**CIRBP (Uncharacterized protein) in Gallus gallus [Q5ZLU8]**

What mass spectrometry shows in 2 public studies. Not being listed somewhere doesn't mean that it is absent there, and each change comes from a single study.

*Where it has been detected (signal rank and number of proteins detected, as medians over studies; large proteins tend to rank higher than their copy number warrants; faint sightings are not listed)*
- liver | rank 330 of 1200 (1 study)
- skeletal muscle | rank 320 of 1000 (1 study)
- DT40 cells | rank 1100 of 6100 (1 study)